# Homo sapiens E3 ubiquitin-protein ligase SMURF1 (SMURF1)

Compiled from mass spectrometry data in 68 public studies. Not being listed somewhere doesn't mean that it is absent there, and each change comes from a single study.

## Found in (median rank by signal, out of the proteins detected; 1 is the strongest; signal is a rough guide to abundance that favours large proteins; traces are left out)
• DU145 cells; #960 of 6000 (1 study)
• induced neurons; #1700 of 7600 (1 study)
• SK-MEL-147 cells; #2600 of 8000 (1 study)
• BLM cells; #3300 of 7700 (1 study)
• A431 cells; #3400 of 7900 (1 study)
• SK-MEL-2 cells; #3100 of 6600 (1 study)
• skin; #2600 of 4700 (1 study)
• fibroblasts; #3300 of 7200 (2 studies, 3000 to 3500)
• NCI-H1975 cells; #3500 of 7900 (1 study)
• HCCLM3 cells; #3100 of 5800 (1 study)
• MDA-MB-231 cells; #3600 of 7900 (6 studies, 420 to 4400)
• AsPC-1 cells; #3400 of 6700 (1 study)
• LPS141 cells; #3800 of 8200 (1 study)
• choroid plexus organoids; #3400 of 6300 (1 study)
• A2780 cells; #3700 of 7300 (1 study)
• LP-1 cells; #3900 of 8100 (1 study)
• MIA PaCa-2 cells; #4100 of 8600 (1 study)
• HAP1 cells; #4300 of 9000 (2 studies, 3400 to 5200)
• UM-UC-3 cells; #3300 of 5200 (1 study)
• EGI-1 cells; #3500 of 5800 (1 study)
• NCI-H2030 cells; #3700 of 6200 (1 study)
• HepG2 cells; #4100 of 7600 (2 studies, 3800 to 4400)
• H441 cells; #4100 of 7600 (1 study)
• HEK293 cells; #4300 of 8400 (4 studies, 2700 to 7000)
• U2OS cells; #4500 of 9000 (2 studies, 3500 to 5600)
• fibroblasts (Homo sapiens with Human betaherpesvirus 5); #4000 of 6900 (1 study)
• PSN1 cells; #4600 of 8900 (1 study)
• DLD-1 cells; #4800 of 9300 (2 studies, 4100 to 5400)
• K562 cells; #4300 of 7600 (4 studies, 2900 to 4500)
• MCF7 cells; #4100 of 6800 (2 studies, 4000 to 4200)
• EBC-1 cells; #4200 of 7100 (1 study)
• placenta barrier model; #4200 of 7000 (1 study)
• A375 cells; #3900 of 6100 (1 study)
• HEK293T cells; #4800 of 8600 (2 studies, 3900 to 5700)
• SW1463 cells; #4800 of 8600 (1 study)
• patient-derived tumoroids; #4300 of 6600 (1 study)
• glioblastoma; #4800 of 8300 (2 studies, 4100 to 5500)
• SW480 cells; #4700 of 8000 (2 studies, 4700 to 4800)
• AML cells; #4300 of 6600 (1 study)
• liver metastasis; #4500 of 7000 (1 study)
• HFFF-TERT fibroblasts (Homo sapiens with human cytomegalovirus); #5100 of 7300 (1 study)
• HCT116 cells; #5500 of 8700 (3 studies, 4500 to 6500)
• HT-1080 cells; #5600 of 8200 (1 study)
• iPSC-derived cardiomyocytes; #6900 of 11000 (1 study)
• iPSC-derived macrophages; #6300 of 9100 (1 study)
• 1321N1 cells; #7000 of 11000 (1 study)

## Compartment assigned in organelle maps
• endoplasmic reticulum (UniProt gives cytoplasm and cell membrane); SGBS adipocytes
• cytosol; SGBS preadipocytes

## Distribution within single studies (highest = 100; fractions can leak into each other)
• 697 cells 100, Jurkat cells 83, TANOUE cells 76, Kasumi-2 cells 61, down to CCRF-SB cells 27
• BLM cells 100, LPS141 cells 86, SK-MEL-147 cells 77, SK-MEL-2 cells 69, down to Jurkat cells 31
• AsPC-1 cells 100, SW1990 cells 21, Panc 10.05 cells 15, MIA PaCa-2 cells 12, down to HPAC cells 6

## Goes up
• development group (neonates and infants) vs children and adults, in brain microvessels isolated from post-mortem human cortex: 6.3-fold (n=10)
• TGFB1 (10 ng/mL, 48 h) vs untreated, in human HCCLM3 hepatocellular carcinoma cells: 1.6-fold (n=3)
• narciclasine (24 h) vs DMSO, in human HMC3 microglial cells: 1.9-fold (n=3)
• Torin2 (24 h) vs DMSO, in human HMC3 microglial cells: 4.3-fold (n=3)
• elesclomol with CuCl2 vs vehicle (DMSO), in human HT-1080 fibrosarcoma cells: 3.3-fold (n=3)
• RSL3 vs vehicle (DMSO), in human HT-1080 fibrosarcoma cells: 1.5-fold (n=3)
• erdafitinib-resistant vs parental, in human JMSU1 bladder cancer cells: 1.7-fold (n=3)
• long-term estrogen deprivation vs parental regular medium, in human MCF7 breast cancer cells: 2.6-fold (n=3)
• DOT1L inhibitor plus EZH2 inhibitor vs DMSO, in human OCI-Ly18 diffuse large B cell lymphoma cells: 1.7-fold (n=4)
• acidic pH 6.4 vs pH 7.4, both in hypoxia, in human SW1222 colorectal cancer cells: 1.7-fold (n=3)

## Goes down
• neoplastic parenchyma vs histologically healthy acinar parenchyma, in microdissected parenchymal regions of pancreas from pancreatic ductal adenocarcinoma patients: 3.4-fold (n=9)
• passage 0 vs day 17 of differentiation, in human induced pluripotent stem cells differentiated into keratinocytes in culture: 2.4-fold (n=5)
• ALKAL2 with lorlatinib vs ALKAL2 alone, 24 h, in human NB1 neuroblastoma cells: 1.5-fold (n=2)
• doxycycline-induced CDS2 knockout vs DMSO vehicle, in human OMM2.5 uveal melanoma cells expressing Cas9 with a doxycycline-inducible CDS2 sgRNA: 1.8-fold (n=3)
• 5 uM brequinar (24 h) vs DMSO, in human PaTu-8988T pancreatic cancer cells: 1.5-fold (n=3)
• temozolomide for 6 days vs untreated, in human U251 glioblastoma cells under continuous temozolomide treatment: 1.8-fold (n=5)
• temozolomide for 10 days vs untreated, in human U251 glioblastoma cells under continuous temozolomide treatment: 1.7-fold (n=5)

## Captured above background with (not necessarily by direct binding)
• miniTurbo-NEDD4-1 proximity labeling vs miniTurbo alone, in streptavidin pull-downs of biotinylated proteins from human T-REx Flp-In HEK293 cells expressing Flag-miniTurbo: quantified only in NEDD4-1 bait (n=2)

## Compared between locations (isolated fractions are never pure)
• cultured fibroblasts vs cultured keratinocytes, in Homo sapiens: quantified only in keratinocytes (n=5)

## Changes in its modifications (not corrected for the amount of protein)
• S200 phosphorylation (Q9HCE7): HBSS starvation (1 h) vs fed DMEM, in human A549 cells: 1.7-fold lower (n=6)